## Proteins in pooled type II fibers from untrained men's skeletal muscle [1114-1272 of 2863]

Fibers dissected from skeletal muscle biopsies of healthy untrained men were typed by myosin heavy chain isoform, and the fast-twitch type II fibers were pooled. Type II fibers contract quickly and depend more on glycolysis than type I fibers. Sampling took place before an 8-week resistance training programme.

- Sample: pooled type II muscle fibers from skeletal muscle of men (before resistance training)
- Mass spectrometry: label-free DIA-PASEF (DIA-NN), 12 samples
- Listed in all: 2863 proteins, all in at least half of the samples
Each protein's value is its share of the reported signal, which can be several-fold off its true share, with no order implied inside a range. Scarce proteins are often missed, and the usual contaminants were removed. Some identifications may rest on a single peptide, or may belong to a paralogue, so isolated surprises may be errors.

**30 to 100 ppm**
ATP-binding cassette sub-family E member 1 (ABCE1); Acyl-coenzyme A thioesterase 9, mitochondrial (ACOT9); Alpha-actinin-4 (ACTN4); ADP-ribosylhydrolase ARH3 (ADPRS); Aldo-keto reductase family 1 member C2 (AKR1C2); Alpha-aminoadipic semialdehyde dehydrogenase (ALDH7A1); Annexin A1 (ANXA1); AP-1 complex subunit beta-1 (AP1B1); Aquaporin-1 (AQP1); Damage-control phosphatase ARMT1 (ARMT1); Ecto-ADP-ribosyltransferase 3 (ART3); Copper transport protein ATOX1 (ATOX1); ATP synthase F(0) complex subunit j, mitochondrial (ATP5MJ); V-type proton ATPase catalytic subunit A (ATP6V1A); Branched-chain-amino-acid aminotransferase, mitochondrial (BCAT2); Mitochondrial chaperone BCS1 (BCS1L); Caldesmon (CALD1); Caveolae-associated protein 4 (CAVIN4); Cell division cycle 5-like protein (CDC5L); Complement factor H (CFH); COX assembly mitochondrial protein homolog (CMC1); Cytosolic non-specific dipeptidase (CNDP2); COMM domain-containing protein 3 (COMMD3).
COP9 signalosome complex subunit 8 (COPS8); Ceruloplasmin (CP); Carnitine O-palmitoyltransferase 1, muscle isoform (CPT1B); Catenin beta-1 (CTNNB1); Cullin-1 (CUL1); CYFIP-related Rac1 interactor B (CYRIB); Lipoamide acyltransferase component of branched-chain alpha-keto acid dehydrogenase complex, mitochondrial (DBT); Probable ATP-dependent RNA helicase DDX17 (DDX17); Probable ATP-dependent RNA helicase DDX23 (DDX23); ATP synthase subunit s, mitochondrial (DMAC2L); DnaJ homolog subfamily C member 21 (DNAJC21); Eukaryotic translation initiation factor 3 subunit A (EIF3A); Eukaryotic translation initiation factor 3 subunit H (EIF3H); Protein enabled homolog (ENAH); Protein 4.1 (EPB41); Endoplasmic reticulum resident protein 29 (ERP29); Fumarylacetoacetase (FAH); Fibulin-5 (FBLN5); Protein flightless-1 homolog (FLII); Filamin-B (FLNB); Ras GTPase-activating protein-binding protein 2 (G3BP2); Glutamate--cysteine ligase regulatory subunit (GCLM); Elongation factor G, mitochondrial (GFM1).
Glyoxalase domain-containing protein 4 (GLOD4); Glutamate dehydrogenase 1, mitochondrial (GLUD1); Golgin subfamily A member 4 (GOLGA4); Golgi reassembly-stacking protein 2 (GORASP2); G-rich sequence factor 1 (GRSF1); Eukaryotic peptide chain release factor GTP-binding subunit ERF3A (GSPT1); Glutathione synthetase (GSS); Histone H1.2 (H1-2); Putative histone H2B type 2-C (H2BC20P); Very-long-chain (3R)-3-hydroxyacyl-CoA dehydratase 1 (HACD1); Haloacid dehalogenase-like hydrolase domain-containing 5 (HDHD5); HLA class II histocompatibility antigen, DRB1 beta chain (HLA-DRB1); Heterogeneous nuclear ribonucleoprotein D0 (HNRNPD); Heterogeneous nuclear ribonucleoprotein L (HNRNPL); Histidine-rich glycoprotein (HRG); 3-hydroxyacyl-CoA dehydrogenase type-2 (HSD17B10); Isoamyl acetate-hydrolyzing esterase 1 homolog (IAH1); Ras GTPase-activating-like protein IQGAP1 (IQGAP1); Integrin alpha-7 (ITGA7); Inter-alpha-trypsin inhibitor heavy chain H4 (ITIH4); BTB/POZ domain-containing protein KCTD12 (KCTD12); Lysosome-associated membrane glycoprotein 2 (LAMP2); Mitochondrial proton/calcium exchanger protein (LETM1).
Galectin-related protein (LGALSL); Leucine-rich repeat-containing protein 47 (LRRC47); U6 snRNA-associated Sm-like protein LSm2 (LSM2); Lanosterol synthase (LSS); Microtubule-associated protein 1 light chain 3 beta 2 (MAP1LC3B2); Methylcrotonoyl-CoA carboxylase beta chain, mitochondrial (MCCC2); Methylmalonyl-CoA epimerase, mitochondrial (MCEE); NAD-dependent malic enzyme, mitochondrial (ME2); Microfibril-associated glycoprotein 4 (MFAP4); Methylmalonyl-CoA mutase, mitochondrial (MMUT); Large ribosomal subunit protein bL12m (MRPL12); NADH-ubiquinone oxidoreductase chain 1 (MT-ND1); Mitochondrial amidoxime reducing component 2 (MTARC2); Mitochondrial carrier homolog 2 (MTCH2); Myosin-14 (MYH14); Myosin light chain 6B (MYL6B); Unconventional myosin-XVIIIa (MYO18A); N-acetyl-D-glucosamine kinase (NAGK); ATP-dependent (S)-NAD(P)H-hydrate dehydratase (NAXD); NADH dehydrogenase [ubiquinone] 1 beta subcomplex subunit 6 (NDUFB6); Nischarin (NISCH); 5'(3')-deoxyribonucleotidase, cytosolic type (NT5C); Nucleoredoxin (NXN).
5-oxoprolinase (OPLAH); Oxysterol-binding protein-related protein 1 (OSBPL1A); Polyadenylate-binding protein 4 (PABPC4); Poly [ADP-ribose] polymerase 1 (PARP1); Protein PBDC1 (PBDC1); Poly(rC)-binding protein 2 (PCBP2); [Pyruvate dehydrogenase [acetyl-transferring]]-phosphatase 1, mitochondrial (PDP1); Prefoldin subunit 2 (PFDN2); 6-phosphogluconolactonase (PGLS); 5-phosphohydroxy-L-lysine phospho-lyase (PHYKPL); Phospholamban (PLN); Mitochondrial-processing peptidase subunit alpha (PMPCA); DNA polymerase subunit gamma-1 (POLG); POTE ankyrin domain family member J (POTEJ); Platelet basic protein (PPBP); Protein phosphatase 1A (PPM1A); Protein phosphatase 1 regulatory subunit 14C (PPP1R14C); Protein phosphatase 1 regulatory subunit 1A (PPP1R1A); Palmitoyl-protein thioesterase 1 (PPT1); Pre-mRNA-processing factor 6 (PRPF6); Peroxiredoxin-like 2A (PRXL2A); Proteasome subunit beta type-7 (PSMB7); 26S proteasome regulatory subunit 7 (PSMC2).
26S proteasome regulatory subunit 8 (PSMC5); 26S proteasome non-ATPase regulatory subunit 14 (PSMD14); 26S proteasome non-ATPase regulatory subunit 3 (PSMD3); 26S proteasome non-ATPase regulatory subunit 5 (PSMD5); 26S proteasome non-ATPase regulatory subunit 6 (PSMD6); Pseudouridine-5'-phosphatase (PUDP); Ras-related protein Rab-14 (RAB14); Ras-related protein Rab-5B (RAB5B); Ras-related protein Rap-1A (RAP1A); Probable RNA-binding protein 19 (RBM19); Radixin (RDX); Replication factor C subunit 4 (RFC4); Regulator of microtubule dynamics protein 1 (RMDN1); Large ribosomal subunit protein uL11 (RPL12); Large ribosomal subunit protein eL21 (RPL21); Small ribosomal subunit protein uS9 (RPS16); Small ribosomal subunit protein eS19 (RPS19); Small ribosomal subunit protein eS4, X isoform (RPS4X); Small ribosomal subunit protein eS6 (RPS6); Ras suppressor protein 1 (RSU1); Sterol carrier protein 2 (SCP2); Succinate dehydrogenase cytochrome b560 subunit, mitochondrial (SDHC); Protein transport protein Sec31A (SEC31A).
Kallistatin (SERPINA4); Plasma protease C1 inhibitor (SERPING1); Solute carrier family 22 member 25 (SLC22A25); Signal peptidase complex subunit 2 (SPCS2); Sorcin (SRI); Translocon-associated protein subunit alpha (SSR1); Stromal interaction molecule 1 (STIM1); Syntaxin-binding protein 3 (STXBP3); Tubulin-specific chaperone C (TBCC); Transcription factor A, mitochondrial (TFAM); Dimethyladenosine transferase 2, mitochondrial (TFB2M); Transforming growth factor-beta-induced protein ig-h3 (TGFBI); Transmembrane protein 70, mitochondrial (TMEM70); Thiol S-methyltransferase TMT1A (TMT1A); Tumor protein D54 (TPD52L2); Translin-associated protein X (TSNAX); Thioredoxin reductase 1, cytoplasmic (TXNRD1); SUMO-conjugating enzyme UBC9 (UBE2I); UDP-glucose:glycoprotein glucosyltransferase 1 (UGGT1); General vesicular transport factor p115 (USO1); Ubiquitin carboxyl-terminal hydrolase 47 (USP47).